**Cricetulus griseus I79_009858 (Laminin subunit alpha-5) [G3HGW6]**

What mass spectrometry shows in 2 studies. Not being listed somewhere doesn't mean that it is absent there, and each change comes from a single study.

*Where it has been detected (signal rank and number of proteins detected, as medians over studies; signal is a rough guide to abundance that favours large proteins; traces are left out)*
CHO cells  #220 of 1100 (1 study)

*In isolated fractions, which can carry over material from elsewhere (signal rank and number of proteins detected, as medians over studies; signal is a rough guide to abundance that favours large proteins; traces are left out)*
CHO cells, subcellular fractions pooled  #320 of 4600 (1 study)

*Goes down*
concentrated feed (hyperosmolality) vs control medium addition, day 8 — CHO DP-12 cells in fed-batch suspension culture, day 8 — 2.9× (n=4)